== Actin-related protein 2/3 complex subunit 1B (Arpc1b), Rattus norvegicus [O88656] ==

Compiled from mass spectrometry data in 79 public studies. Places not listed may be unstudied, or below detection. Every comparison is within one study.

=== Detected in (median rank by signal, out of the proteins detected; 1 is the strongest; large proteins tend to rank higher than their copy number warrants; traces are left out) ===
* thymus; no. 130 of 3800 (1 study)
* NR8383 cells; no. 170 of 3700 (2 studies, 150 to 190)
* spleen; no. 240 of 2600 (1 study)
* cultured neuronal cells; no. 380 of 6300 (1 study)
* glomerulus; no. 380 of 6200 (1 study)
* NR8383 macrophages; no. 190 of 1300 (1 study)
* astrocytes; no. 340 of 2200 (2 studies, 330 to 350)
* bone marrow mesenchymal stromal cells; no. 670 of 7300 (1 study)
* colon; no. 370 of 1800 (1 study)
* cardiomyocyte-neuron co-culture; no. 460 of 2500 (1 study)
* cardiac fibroblasts; no. 490 of 2800 (1 study)
* skin; no. 280 of 780 (1 study)
* biotube graft; no. 430 of 1600 (1 study)
* kidney tubules; no. 870 of 5900 (1 study)
* ovary; no. 580 of 2400 (1 study)
* bronchoalveolar lavage fluid; no. 390 of 1100 (1 study)
* C6 cells; no. 390 of 1100 (2 studies, 300 to 480)
* R28 cells; no. 790 of 4200 (1 study)
* INS-1 832/13 cells; no. 700 of 3200 (1 study)
* oligodendrocyte precursor cells; no. 740 of 3400 (1 study)
* Sertoli cells; no. 860 of 4400 (1 study)
* INS-1E cells; no. 1000 of 6300 (2 studies, 800 to 1300)
* lung; no. 970 of 5100 (3 studies, 580 to 1400)
* PC12 cells; no. 840 of 3600 (3 studies, 320 to 840)
* cardiomyocytes; no. 870 of 3500 (4 studies, 590 to 1300)
* RCS cells; no. 890 of 3400 (1 study)
* heart ventricle; no. 730 of 2100 (1 study)
* prostate; no. 1000 of 3900 (1 study)
* kidney; no. 1000 of 4000 (6 studies, 850 to 1500)
* submandibular gland; no. 1200 of 4700 (1 study)
* urine; no. 770 of 1900 (1 study)
* INS-1 cells; no. 1300 of 5000 (1 study)
* cochlea; no. 900 of 2000 (1 study)
* left atrium; no. 1500 of 5600 (1 study)
* liver; no. 1100 of 3000 (12 studies, middle half 1100 to 1300)
* right ventricle; no. 1500 of 5300 (1 study)
* right atrium; no. 1600 of 5700 (1 study)
* atrial cardiomyocytes; no. 1400 of 4400 (1 study)
* primitive heart tube; no. 2000 of 7100 (1 study)
* heart primordium; no. 2000 of 7200 (1 study)
* heart; no. 1600 of 4400 (7 studies, 940 to 2000)
* spinal cord; no. 1900 of 5500 (4 studies, 180 to 3300)
* left ventricle; no. 1900 of 5400 (1 study)
* skeletal muscle; no. 1300 of 2600 (2 studies, 790 to 1800)
* heart left ventricle; no. 1700 of 3400 (3 studies, 1300 to 2200)
* frontal cortex; no. 2500 of 6700 (1 study)
* primary hepatocytes; no. 1500 of 2200 (1 study)
* testis; no. 1800 of 3000 (4 studies, 1500 to 3400)
* cerebral cortex; no. 2200 of 3900 (1 study)
* neurointermediate lobe of pituitary; no. 3100 of 7400 (2 studies)
* spermatocytes; no. 2600 of 4300 (1 study)
* hippocampus; no. 3800 of 8500 (2 studies, 3200 to 4500)
* medial prefrontal cortex; no. 2900 of 4500 (1 study)
* cortical neurons; no. 3000 of 4700 (1 study)
* trigeminal ganglion; no. 3200 of 4800 (1 study)
* brain; no. 3500 of 5500 (2 studies, 2000 to 5000)

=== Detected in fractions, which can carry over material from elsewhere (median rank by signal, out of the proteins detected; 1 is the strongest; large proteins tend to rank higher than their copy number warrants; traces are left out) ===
* cultured neuronal cells, culture medium; no. 180 of 2900 (1 study)
* INS-1E cells, cytoplasm; no. 300 of 6800 (1 study)
* NR8383 cells, culture medium; no. 110 of 780 (1 study)
* NR8383 macrophages, culture medium; no. 160 of 540 (1 study)
* PC12 cells, culture medium; no. 300 of 1600 (2 studies, 240 to 360)
* INS-1E cells, nucleus; no. 810 of 9300 (1 study)
* L6 myoblasts, membranes; no. 1100 of 6200 (1 study)

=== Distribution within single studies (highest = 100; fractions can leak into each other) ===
* spleen 100, lung 37, skeletal muscle 24, kidney 21, down to brain 4
* lung 100, kidney 66, skeletal muscle 37, testis 17
* fractions of INS-1E cells: cytoplasm 100, nucleus 39, whole 25, membranes 2

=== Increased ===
* right brain hemisphere of postnatal day 7 Wistar rat pups; hypoxia-ischemia with placebo vs sham surgery: 2.9x (n=12)
* right cerebral cortex of adult rats; MCAO with 7 days reperfusion vs sham: 3.5x (n=4)
* right cerebral cortex of adult rats; MCAO with 14 days reperfusion vs sham: 3.2x (n=4)
* hippocampus of young (1.5-month-old) male rats; NHE6 knockout vs wild type: 1.6x (n=7)
* hippocampus of 8.5-month-old male rats; NHE6 knockout vs wild type: 2.1x (n=7)
* neonatal rat ventricular myocytes in culture; Tbx18 transduction vs GFP transduction: 1.8x (n=5)

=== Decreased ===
* rat PC12 cells (total cell lysate); ATG5 knockout vs wild type: 1.6x (n=3)

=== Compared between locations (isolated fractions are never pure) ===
* Rattus norvegicus; cardiac fibroblasts vs cardiomyocytes: 1.6x higher (n=3)
* Rattus norvegicus INS-1E cells; cytoplasm vs total lysate: 3x higher (n=3)
* Rattus norvegicus INS-1E cells; membrane fraction vs total lysate: 13x lower (n=3)
* Rattus norvegicus; tubules vs glomeruli, after ex vivo perifusion: 2.8x lower (n=3)
* Rattus norvegicus; liver vs brain: 3x higher (n=8, technical repeats)
* Rattus norvegicus; testis vs liver, both fresh frozen: 2.2x lower (n=4)
* Rattus norvegicus; testis vs kidney: 3.7x lower (n=4)

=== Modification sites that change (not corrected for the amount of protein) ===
* S310 phosphorylation (O88656): differentiated rat L6 myotubes; DNP vs untreated: 2.4x lower (n=4)
* S310 phosphorylation (O88656): differentiated rat L6 myotubes; aripiprazole vs untreated: 3.2x lower (n=4)
* S310 phosphorylation (O88656): differentiated rat L6 myotubes; thapsigargin vs untreated: 3.4x higher (n=4)